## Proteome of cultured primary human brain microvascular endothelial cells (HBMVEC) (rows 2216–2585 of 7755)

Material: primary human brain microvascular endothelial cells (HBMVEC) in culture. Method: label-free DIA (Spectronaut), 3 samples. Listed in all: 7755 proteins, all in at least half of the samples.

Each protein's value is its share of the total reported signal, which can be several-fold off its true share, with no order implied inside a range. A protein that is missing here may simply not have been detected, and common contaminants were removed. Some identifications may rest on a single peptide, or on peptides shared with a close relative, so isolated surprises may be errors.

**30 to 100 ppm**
AAAS (Aladin) [Q9NRG9]
AACS (Acetoacetyl-CoA synthetase) [Q86V21]
AASDHPPT (L-aminoadipate-semialdehyde dehydrogenase-phosphopantetheinyl transferase) [Q9NRN7]
ABHD11 (sn-1-specific diacylglycerol lipase ABHD11) [Q8NFV4]
ABHD14B (Putative protein-lysine deacylase ABHD14B) [Q96IU4]
ACVRL1 (Activin receptor type-1-like) [P37023]
ADD1 (Alpha-adducin) [P35611]
ADGRL4 (Adhesion G protein-coupled receptor L4) [Q9HBW9]
ADISSP (Adipose-secreted signaling protein) [Q9GZN8]
ADPRS (ADP-ribosylhydrolase ARH3) [Q9NX46]
AFDN (Afadin) [P55196]
AGFG1 (Arf-GAP domain and FG repeat-containing protein 1) [P52594]
ALDH1B1 (Aldehyde dehydrogenase X, mitochondrial) [P30837]
ALG1 (Chitobiosyldiphosphodolichol beta-mannosyltransferase) [Q9BT22]
ALG2 (Alpha-1,3/1,6-mannosyltransferase ALG2) [Q9H553]
ANKFY1 (Rabankyrin-5) [Q9P2R3]
ANO10 (Anoctamin-10) [Q9NW15]
AP1S1 (AP-1 complex subunit sigma-1A) [P61966]
APLP2 (Amyloid beta precursor like protein 2) [Q06481]
ARFIP1 (Arfaptin-1) [P53367]
ARHGEF2 (Rho guanine nucleotide exchange factor 2) [Q92974]
ARIH1 (E3 ubiquitin-protein ligase ARIH1) [Q9Y4X5]
ARL2BP (ADP-ribosylation factor-like protein 2-binding protein) [Q9Y2Y0]
ARMT1 (Damage-control phosphatase ARMT1) [Q9H993]
ARRB1 (Beta-arrestin-1) [P49407]
ASCC3 (Activating signal cointegrator 1 complex subunit 3) [Q8N3C0]
ASH2L (Set1/Ash2 histone methyltransferase complex subunit ASH2) [Q9UBL3]
ASL (Argininosuccinate lyase) [P04424]
ASRGL1 (Isoaspartyl peptidase/L-asparaginase) [Q7L266]
ATG9A (Autophagy-related protein 9A) [Q7Z3C6]
ATP2B4 (Plasma membrane calcium-transporting ATPase 4) [P23634]
ATP6V0A1 (V-type proton ATPase 116 kDa subunit a 1) [Q93050]
ATP6V1C1 (V-type proton ATPase subunit C 1) [P21283]
ATP6V1F (V-type proton ATPase subunit F) [Q16864]
ATP6V1H (V-type proton ATPase subunit H) [Q9UI12]
AUP1 (Lipid droplet-regulating VLDL assembly factor AUP1) [Q9Y679]
BET1L (BET1-like protein) [Q9NYM9]
BICD2 (Protein bicaudal D homolog 2) [Q8TD16]
BID (BH3-interacting domain death agonist) [P55957]
BIN1 (Myc box-dependent-interacting protein 1) [O00499]
BMX (Cytoplasmic tyrosine-protein kinase BMX) [P51813]
BPNT1 (3'(2'),5'-bisphosphate nucleotidase 1) [O95861]
BRIX1 (Ribosome biogenesis protein BRX1 homolog) [Q8TDN6]
BYSL (Bystin) [Q13895]
CAMK2G (Calcium/calmodulin-dependent protein kinase type II subunit gamma) [Q13555]
CASP4 (Caspase-4) [P49662]
CASP7 (Caspase-7) [P55210]
CCDC22 (Coiled-coil domain-containing protein 22) [O60826]
CCN2 (CCN family member 2) [P29279]
CCS (Copper chaperone for superoxide dismutase) [O14618]
CDC34 (Ubiquitin-conjugating enzyme E2 R1) [P49427]
CDC42BPB (Serine/threonine-protein kinase MRCK beta) [Q9Y5S2]
CDK5RAP3 (CDK5 regulatory subunit-associated protein 3) [Q96JB5]
CDS2 (Phosphatidate cytidylyltransferase 2) [O95674]
CEBPZ (CCAAT/enhancer-binding protein zeta) [Q03701]
CHCHD1 (Small ribosomal subunit protein mS37) [Q96BP2]
CIAO2B (Cytosolic iron-sulfur assembly component 2B) [Q9Y3D0]
CLASP1 (CLIP-associating protein 1) [Q7Z460]
CLCC1 (Chloride channel CLIC-like protein 1) [Q96S66]
CLIP1 (CAP-Gly domain-containing linker protein 1) [P30622]
CLU (Clusterin) [P10909]
CNBP (CCHC-type zinc finger nucleic acid binding protein) [P62633]
COG1 (Conserved oligomeric Golgi complex subunit 1) [Q8WTW3]
COL4A2 (Collagen alpha-2(IV) chain) [P08572]
COPS7A (COP9 signalosome complex subunit 7a) [Q9UBW8]
COPS7B (COP9 signalosome complex subunit 7b) [Q9H9Q2]
COX6B1 (Cytochrome c oxidase subunit 6B1) [P14854]
CRNKL1 (Crooked neck-like protein 1) [Q9BZJ0]
CSK (Tyrosine-protein kinase CSK) [P41240]
CTNNBL1 (Beta-catenin-like protein 1) [Q8WYA6]
CTSA (Lysosomal protective protein) [P10619]
CUL3 (Cullin-3) [Q13618]
CUL4A (Cullin-4A) [Q13619]
DAG1 (Dystroglycan 1) [Q14118]
DAP3 (Small ribosomal subunit protein mS29) [P51398]
DAPK3 (Death-associated protein kinase 3) [O43293]
DCAF7 (DDB1- and CUL4-associated factor 7) [P61962]
DCUN1D1 (DCN1-like protein 1) [Q96GG9]
DDI2 (Protein DDI1 homolog 2) [Q5TDH0]
DDX23 (Probable ATP-dependent RNA helicase DDX23) [Q9BUQ8]
DEGS1 (Sphingolipid delta(4)-desaturase DES1) [O15121]
DIAPH2 (Protein diaphanous homolog 2) [O60879]
DIDO1 (Death-inducer obliterator 1) [Q9BTC0]
DIP2A (Disco-interacting protein 2 homolog A) [Q14689]
DNAAF5 (Dynein axonemal assembly factor 5) [Q86Y56]
DNAJC2 (DnaJ homolog subfamily C member 2) [Q99543]
DNMBP (Dynamin-binding protein) [Q6XZF7]
DNMT1 (DNA (cytosine-5)-methyltransferase 1) [P26358]
DOCK5 (Dedicator of cytokinesis protein 5) [Q9H7D0]
DOCK6 (Dedicator of cytokinesis protein 6) [Q96HP0]
DPP9 (Dipeptidyl peptidase 9) [Q86TI2]
DPYSL4 (Dihydropyrimidinase-related protein 4) [O14531]
DRG2 (Developmentally-regulated GTP-binding protein 2) [P55039]
EFNB1 (Ephrin-B1) [P98172]
EIF2B1 (Translation initiation factor eIF2B subunit alpha) [Q14232]
EMC3 (ER membrane protein complex subunit 3) [Q9P0I2]
ENY2 (Transcription and mRNA export factor ENY2) [Q9NPA8]
EPHB4 (Ephrin type-B receptor 4) [P54760]
EPHX1 (Epoxide hydrolase 1) [P07099]
EPN1 (Epsin-1) [Q9Y6I3]
ERC1 (ELKS/Rab6-interacting/CAST family member 1) [Q8IUD2]
EXOC7 (Exocyst complex component 7) [Q9UPT5]
EXOG (Nuclease EXOG, mitochondrial) [Q9Y2C4]
EXOSC10 (Exosome complex component 10) [Q01780]
EXOSC6 (Exosome complex component MTR3) [Q5RKV6]
FAM107B (Protein FAM107B) [Q9H098]
FAR1 (Fatty acyl-CoA reductase 1) [Q8WVX9]
FCGRT (IgG receptor FcRn large subunit p51) [P55899]
FIP1L1 (Pre-mRNA 3'-end-processing factor FIP1) [Q6UN15]
FNTA (Protein farnesyltransferase/geranylgeranyltransferase type-1 subunit alpha) [P49354]
FOXK1 (Forkhead box protein K1) [P85037]
FTSJ1 (tRNA (cytidine(32)/guanosine(34)-2'-O)-methyltransferase) [Q9UET6]
FXR2 (RNA-binding protein FXR2) [P51116]
GAA (Lysosomal alpha-glucosidase) [P10253]
GAK (Cyclin-G-associated kinase) [O14976]
GALE (UDP-glucose 4-epimerase) [Q14376]
GATAD2A (Transcriptional repressor p66-alpha) [Q86YP4]
GATD1 (Glutamine amidotransferase-like class 1 domain-containing protein 1) [Q8NB37]
GCSH (Glycine cleavage system H protein, mitochondrial) [P23434]
GGH (Gamma-glutamyl hydrolase) [Q92820]
GHITM (Growth hormone-inducible transmembrane protein) [Q9H3K2]
GIT1 (ARF GTPase-activating protein GIT1) [Q9Y2X7]
GNL3 (Guanine nucleotide-binding protein-like 3) [Q9BVP2]
GNPNAT1 (Glucosamine 6-phosphate N-acetyltransferase) [Q96EK6]
GOLGA2 (Golgin subfamily A member 2) [Q08379]
GOLGA3 (Golgin subfamily A member 3) [Q08378]
GOLGB1 (Golgin subfamily B member 1) [Q14789]
GPX4 (Phospholipid hydroperoxide glutathione peroxidase GPX4) [P36969]
GRB10 (Growth factor receptor-bound protein 10) [Q13322]
GSDMA (Gasdermin-A) [Q96QA5]
GSK3B (Glycogen synthase kinase-3 beta) [P49841]
GSPT2 (Eukaryotic peptide chain release factor GTP-binding subunit ERF3B) [Q8IYD1]
GTF2F1 (General transcription factor IIF subunit 1) [P35269]
GTF3C2 (General transcription factor 3C polypeptide 2) [Q8WUA4]
GUK1 (Guanylate kinase) [Q16774]
H1-0 (Histone H1.0) [P07305]
H3C1 (Histone H3.1) [P68431]
HADH (Hydroxyacyl-coenzyme A dehydrogenase, mitochondrial) [Q16836]
HAT1 (Histone acetyltransferase type B catalytic subunit) [O14929]
HBS1L (HBS1-like protein) [Q9Y450]
HGS (Hepatocyte growth factor-regulated tyrosine kinase substrate) [O14964]
HK2 (Hexokinase-2) [P52789]
HMGCL (Hydroxymethylglutaryl-CoA lyase, mitochondrial) [P35914]
HNRNPH2 (Heterogeneous nuclear ribonucleoprotein H2) [P55795]
HRAS (GTPase HRas) [P01112]
HSBP1 (Heat shock factor-binding protein 1) [O75506]
IER3IP1 (Immediate early response 3-interacting protein 1) [Q9Y5U9]
ILVBL (2-hydroxyacyl-CoA lyase 2) [A1L0T0]
IMP3 (U3 small nucleolar ribonucleoprotein protein IMP3) [Q9NV31]
ISY1 (Pre-mRNA-splicing factor ISY1 homolog) [Q9ULR0]
ISYNA1 (Inositol-3-phosphate synthase 1) [Q9NPH2]
ITGA3 (Integrin alpha-3) [P26006]
ITPA (Inosine triphosphate pyrophosphatase) [Q9BY32]
ITPR2 (Inositol 1,4,5-trisphosphate-gated calcium channel ITPR2) [Q14571]
ITPR3 (Inositol 1,4,5-trisphosphate-gated calcium channel ITPR3) [Q14573]
ITSN1 (Intersectin-1) [Q15811]
IVD (Isovaleryl-CoA dehydrogenase, mitochondrial) [P26440]
KIFBP (KIF-binding protein) [Q96EK5]
KLC2 (Kinesin light chain 2) [Q9H0B6]
KLC4 (Kinesin light chain 4) [Q9NSK0]
KRR1 (KRR1 small subunit processome component homolog) [Q13601]
LANCL2 (LanC-like protein 2) [Q9NS86]
LARP4 (La-related protein 4) [Q71RC2]
LDAF1 (Lipid droplet assembly factor 1) [Q96B96]
LIG1 (DNA ligase 1) [P18858]
LMAN2L (VIP36-like protein) [Q9H0V9]
LMF2 (Lipase maturation factor 2) [Q9BU23]
LOXL2 (Lysyl oxidase homolog 2) [Q9Y4K0]
LPCAT2 (Lysophosphatidylcholine acyltransferase 2) [Q7L5N7]
LRP1 (Prolow-density lipoprotein receptor-related protein 1) [Q07954]
LRRC40 (Leucine-rich repeat-containing protein 40) [Q9H9A6]
LRRC57 (Leucine-rich repeat-containing protein 57) [Q8N9N7]
LSM12 (Protein LSM12) [Q3MHD2]
LSM14A (Protein LSM14 homolog A) [Q8ND56]
LSM4 (U6 snRNA-associated Sm-like protein LSm4) [Q9Y4Z0]
LTBP1 (Latent-transforming growth factor beta-binding protein 1) [Q14766]
LXN (Latexin) [Q9BS40]
MAP7D1 (MAP7 domain-containing protein 1) [Q3KQU3]
MAPK14 (Mitogen-activated protein kinase 14) [Q16539]
MBNL1 (Muscleblind-like protein 1) [Q9NR56]
ME1 (NADP-dependent malic enzyme) [P48163]
MFN1 (Mitofusin-1) [Q8IWA4]
MIEN1 (Migration and invasion enhancer 1) [Q9BRT3]
MMS19 (MMS19 nucleotide excision repair protein homolog) [Q96T76]
MRE11 (Double-strand break repair protein MRE11) [P49959]
MRPL11 (Large ribosomal subunit protein uL11m) [Q9Y3B7]
MRPL13 (Large ribosomal subunit protein uL13m) [Q9BYD1]
MRPL2 (Large ribosomal subunit protein uL2m) [Q5T653]
MRPL23 (Large ribosomal subunit protein uL23m) [Q16540]
MRPL38 (Large ribosomal subunit protein mL38) [Q96DV4]
MRPL4 (Large ribosomal subunit protein uL4m) [Q9BYD3]
MRPL41 (Large ribosomal subunit protein mL41) [Q8IXM3]
MRPL44 (Large ribosomal subunit protein mL44) [Q9H9J2]
MRPL45 (Large ribosomal subunit protein mL45) [Q9BRJ2]
MRPS30 (Large ribosomal subunit protein mL65) [Q9NP92]
MTMR6 (Phosphatidylinositol-3,5-bisphosphate 3-phosphatase MTMR6) [Q9Y217]
MTOR (Serine/threonine-protein kinase mTOR) [P42345]
MYD88 (Myeloid differentiation primary response protein MyD88) [Q99836]
MYO1B (Unconventional myosin-Ib) [O43795]
MYO9B (Unconventional myosin-IXb) [Q13459]
NAA25 (N-alpha-acetyltransferase 25, NatB auxiliary subunit) [Q14CX7]
NAA30 (N-alpha-acetyltransferase 30) [Q147X3]
NACC1 (Nucleus accumbens-associated protein 1) [Q96RE7]
NCAPD2 (Condensin complex subunit 1) [Q15021]
NCK1 (SH2/SH3 adapter protein NCK1) [P16333]
NDUFA5 (NADH dehydrogenase [ubiquinone] 1 alpha subcomplex subunit 5) [Q16718]
NDUFA7 (NADH dehydrogenase [ubiquinone] 1 alpha subcomplex subunit 7) [O95182]
NDUFA9 (NADH dehydrogenase [ubiquinone] 1 alpha subcomplex subunit 9, mitochondrial) [Q16795]
NDUFAF2 (NADH dehydrogenase [ubiquinone] 1 alpha subcomplex assembly factor 2) [Q8N183]
NDUFS5 (NADH dehydrogenase [ubiquinone] iron-sulfur protein 5) [O43920]
NEDD4 (E3 ubiquitin-protein ligase NEDD4) [P46934]
NEFH (Neurofilament heavy polypeptide) [P12036]
NEU1 (Sialidase-1) [Q99519]
NFKB1 (Nuclear factor NF-kappa-B p105 subunit) [P19838]
NIPSNAP1 (Protein NipSnap homolog 1) [Q9BPW8]
NLN (Neurolysin, mitochondrial) [Q9BYT8]
NOL6 (Nucleolar protein 6) [Q9H6R4]
NOP14 (Nucleolar protein 14) [P78316]
NR2F2 (COUP transcription factor 2) [P24468]
NRP1 (Neuropilin-1) [O14786]
NT5C2 (Cytosolic purine 5'-nucleotidase) [P49902]
NUDCD3 (NudC domain-containing protein 3) [Q8IVD9]
NUDT16 (U8 snoRNA-decapping enzyme) [Q96DE0]
NUDT2 (Bis(5'-nucleosyl)-tetraphosphatase [asymmetrical]) [P50583]
NUP153 (Nuclear pore complex protein Nup153) [P49790]
NUP58 (Nucleoporin p58/p45) [Q9BVL2]
NXF1 (Nuclear RNA export factor 1) [Q9UBU9]
NXN (Nucleoredoxin) [Q6DKJ4]
OCIAD2 (OCIA domain-containing protein 2) [Q56VL3]
OGT (UDP-N-acetylglucosamine--peptide N-acetylglucosaminyltransferase 110 kDa subunit) [O15294]
PAIP2 (Polyadenylate-binding protein-interacting protein 2) [Q9BPZ3]
PDXK (Pyridoxal kinase) [O00764]
PELP1 (Proline-, glutamic acid- and leucine-rich protein 1) [Q8IZL8]
PEX14 (Peroxisomal membrane protein PEX14) [O75381]
PGM1 (Phosphoglucomutase-1) [P36871]
PIGT (GPI-anchor transamidase component PIGT) [Q969N2]
PITPNA (Phosphatidylinositol transfer protein alpha isoform) [Q00169]
PLEKHF1 (Pleckstrin homology domain-containing family F member 1) [Q96S99]
PMVK (Phosphomevalonate kinase) [Q15126]
PNPLA6 (Patatin-like phospholipase domain-containing protein 6) [Q8IY17]
POFUT1 (GDP-fucose protein O-fucosyltransferase 1) [Q9H488]
POGZ (Pogo transposable element with ZNF domain) [Q7Z3K3]
POLR1C (DNA-directed RNA polymerases I and III subunit RPAC1) [O15160]
POLR2H (DNA-directed RNA polymerases I, II, and III subunit RPABC3) [P52434]
POLR2J (DNA-directed RNA polymerase II subunit RPB11-a) [P52435]
POP1 (Ribonucleases P/MRP protein subunit POP1) [Q99575]
POP7 (Ribonuclease P protein subunit p20) [O75817]
PPP1R15B (Protein phosphatase 1 regulatory subunit 15B) [Q5SWA1]
PPP2R1B (Serine/threonine-protein phosphatase 2A 65 kDa regulatory subunit A beta isoform) [P30154]
PPP3R1 (Calcineurin subunit B type 1) [P63098]
PPP4R1 (Serine/threonine-protein phosphatase 4 regulatory subunit 1) [Q8TF05]
PQBP1 (Polyglutamine-binding protein 1) [O60828]
PRPF38A (Pre-mRNA-splicing factor 38A) [Q8NAV1]
PSIP1 (PC4 and SFRS1-interacting protein) [O75475]
PSME4 (Proteasome activator complex subunit 4) [Q14997]
PSMF1 (Proteasome inhibitor PI31 subunit) [Q92530]
PTCD3 (Small ribosomal subunit protein mS39) [Q96EY7]
PTK2 (Focal adhesion kinase 1) [Q05397]
PTPN23 (Tyrosine-protein phosphatase non-receptor type 23) [Q9H3S7]
PTRH2 (Peptidyl-tRNA hydrolase 2, mitochondrial) [Q9Y3E5]
PURB (Transcriptional regulator protein Pur-beta) [Q96QR8]
PVR (Poliovirus receptor) [P15151]
PYCR1 (Pyrroline-5-carboxylate reductase 1, mitochondrial) [P32322]
QDPR (Dihydropteridine reductase) [P09417]
RAB13 (Ras-related protein Rab-13) [P51153]
RAB1A (Ras-related protein Rab-1A) [P62820]
RAB23 (Ras-related protein Rab-23) [Q9ULC3]
RAB27A (Ras-related protein Rab-27A) [P51159]
RAB3GAP2 (Rab3 GTPase-activating protein non-catalytic subunit) [Q9H2M9]
RBM17 (Splicing factor 45) [Q96I25]
RBM42 (RNA-binding protein 42) [Q9BTD8]
RBX1 (E3 ubiquitin-protein ligase RBX1) [P62877]
RFC2 (Replication factor C subunit 2) [P35250]
RFC4 (Replication factor C subunit 4) [P35249]
RFC5 (Replication factor C subunit 5) [P40937]
RHOB (Rho-related GTP-binding protein RhoB) [P62745]
RHOT2 (Mitochondrial Rho GTPase 2) [Q8IXI1]
RNF32 (RING finger protein 32) [Q9H0A6]
RPAP3 (RNA polymerase II-associated protein 3) [Q9H6T3]
RRP8 (Ribosomal RNA-processing protein 8) [O43159]
SAP30BP (SAP30-binding protein) [Q9UHR5]
SCAMP4 (Secretory carrier-associated membrane protein 4) [Q969E2]
SCO1 (Protein SCO1 homolog, mitochondrial) [O75880]
SCRIB (Protein scribble homolog) [Q14160]
SDE2 (Splicing regulator SDE2) [Q6IQ49]
SDF2L1 (Stromal cell-derived factor 2-like protein 1) [Q9HCN8]
SEC62 (Translocation protein SEC62) [Q99442]
SELENOF (Selenoprotein F) [O60613]
SH3GLB2 (Endophilin-B2) [Q9NR46]
SH3KBP1 (SH3 domain-containing kinase-binding protein 1) [Q96B97]
SHANK3 (SH3 and multiple ankyrin repeat domains protein 3) [Q9BYB0]
SHC1 (SHC-transforming protein 1) [P29353]
SKIC2 (Superkiller complex protein 2) [Q15477]
SKIC3 (Superkiller complex protein 3) [Q6PGP7]
SLC27A4 (Long-chain fatty acid transport protein 4) [Q6P1M0]
SLC29A1 (Equilibrative nucleoside transporter 1) [Q99808]
SLC30A7 (Zinc transporter 7) [Q8NEW0]
SMARCA2 (SWI/SNF-related matrix-associated actin-dependent regulator of chromatin subfamily A member 2) [P51531]
SMC2 (Structural maintenance of chromosomes protein 2) [O95347]
SNCG (Gamma-synuclein) [O76070]
SOAT1 (Sterol O-acyltransferase 1) [P35610]
SORCS1 (VPS10 domain-containing receptor SorCS1) [Q8WY21]
SPATS2 (Spermatogenesis-associated serine-rich protein 2) [Q86XZ4]
SPATS2L (SPATS2-like protein) [Q9NUQ6]
SPG21 (Maspardin) [Q9NZD8]
SPNS1 (Protein spinster homolog 1) [Q9H2V7]
SPPL2A (Signal peptide peptidase-like 2A) [Q8TCT8]
STAM2 (Signal transducing adapter molecule 2) [O75886]
STUB1 (E3 ubiquitin-protein ligase CHIP) [Q9UNE7]
STXBP1 (Syntaxin-binding protein 1) [P61764]
SUPT5H (Transcription elongation factor SPT5) [O00267]
TBC1D15 (TBC1 domain family member 15) [Q8TC07]
TBCC (Tubulin-specific chaperone C) [Q15814]
TBCD (Tubulin-specific chaperone D) [Q9BTW9]
TEK (Angiopoietin-1 receptor) [Q02763]
TFAM (Transcription factor A, mitochondrial) [Q00059]
TFCP2 (Alpha-globin transcription factor CP2) [Q12800]
THOC1 (THO complex subunit 1) [Q96FV9]
THUMPD1 (THUMP domain-containing protein 1) [Q9NXG2]
TMBIM1 (Protein lifeguard 3) [Q969X1]
TMED1 (Transmembrane emp24 domain-containing protein 1) [Q13445]
TMEM184C (Transmembrane protein 184C) [Q9NVA4]
TMEM30A (Cell cycle control protein 50A) [Q9NV96]
TMEM41B (Transmembrane protein 41B) [Q5BJD5]
TMTC3 (Protein O-mannosyl-transferase TMTC3) [Q6ZXV5]
TNFSF4 (Tumor necrosis factor ligand superfamily member 4) [P23510]
TOMM5 (Mitochondrial import receptor subunit TOM5 homolog) [Q8N4H5]
TOR1AIP2 (Torsin-1A-interacting protein 2) [Q8NFQ8]
TOR4A (Torsin-4A) [Q9NXH8]
TRIM22 (E3 ubiquitin-protein ligase TRIM22) [Q8IYM9]
TRIM3 (Tripartite motif-containing protein 3) [O75382]
TRIM38 (E3 ubiquitin-protein ligase TRIM38) [O00635]
TRIO (Triple functional domain protein) [O75962]
TRMT10C (tRNA methyltransferase 10 homolog C) [Q7L0Y3]
TRNT1 (CCA tRNA nucleotidyltransferase 1, mitochondrial) [Q96Q11]
TSEN34 (tRNA-splicing endonuclease subunit Sen34) [Q9BSV6]
TUBA4A (Tubulin alpha-4A chain) [P68366]
UBAP2 (Ubiquitin-associated protein 2) [Q5T6F2]
UBE2H (Ubiquitin-conjugating enzyme E2 H) [P62256]
UBE3C (Ubiquitin-protein ligase E3C) [Q15386]
UBE4A (Ubiquitin conjugation factor E4 A) [Q14139]
UBL4A (Ubiquitin-like protein 4A) [P11441]
UBQLN2 (Ubiquilin-2) [Q9UHD9]
UBR5 (E3 ubiquitin-protein ligase UBR5) [O95071]
UFC1 (Ubiquitin-fold modifier-conjugating enzyme 1) [Q9Y3C8]
USP10 (Ubiquitin carboxyl-terminal hydrolase 10) [Q14694]
USP47 (Ubiquitin carboxyl-terminal hydrolase 47) [Q96K76]
UTP15 (U3 small nucleolar RNA-associated protein 15 homolog) [Q8TED0]
UTP4 (U3 small nucleolar RNA-associated protein 4 homolog) [Q969X6]
VAMP5 (Vesicle-associated membrane protein 5) [O95183]
VPS13C (Intermembrane lipid transfer protein VPS13C) [Q709C8]
VPS26C (Vacuolar protein sorting-associated protein 26C) [O14972]
VPS28 (Vacuolar protein sorting-associated protein 28 homolog) [Q9UK41]
VRK2 (Serine/threonine-protein kinase VRK2) [Q86Y07]
WASH3P/WASH2P (Putative WAS protein family homolog 3) [C4AMC7]
WDFY1 (WD repeat and FYVE domain-containing protein 1) [Q8IWB7]
WDR18 (WD repeat-containing protein 18) [Q9BV38]
WDR36 (WD repeat-containing protein 36) [Q8NI36]
WDR44 (WD repeat-containing protein 44) [Q5JSH3]
WDR5 (WD repeat-containing protein 5) [P61964]
WNK1 (Serine/threonine-protein kinase WNK1) [Q9H4A3]
XAB2 (Pre-mRNA-splicing factor SYF1) [Q9HCS7]
XPO7 (Exportin-7) [Q9UIA9]
YARS2 (Tyrosine--tRNA ligase, mitochondrial) [Q9Y2Z4]
YTHDF3 (YTH domain-containing family protein 3) [Q7Z739]
ZC3H14 (Zinc finger CCCH domain-containing protein 14) [Q6PJT7]
ZFR (Zinc finger RNA-binding protein) [Q96KR1]
ZNF638 (Zinc finger protein 638) [Q14966]
ZNF706 (Zinc finger protein 706) [Q9Y5V0]
ZNRD2 (Protein ZNRD2) [O60232]